## Chlorocebus sabaeus Reelin (RELN)

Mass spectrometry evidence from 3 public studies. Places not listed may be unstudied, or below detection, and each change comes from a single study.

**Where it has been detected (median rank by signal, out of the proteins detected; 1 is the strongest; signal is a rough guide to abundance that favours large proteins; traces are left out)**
• Vero E6 cells [#2300 of 5100 (2 studies, 2100 to 2400)]
• Vero E6 cells (Chlorocebus sabaeus with Severe acute respiratory syndrome coronavirus 2) [#2400 of 4400 (3 studies, 2300 to 4100)]

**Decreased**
• SARS-CoV-2 infection (24 h) vs mock, in Vero E6 African green monkey kidney cells: 2-fold (n=3)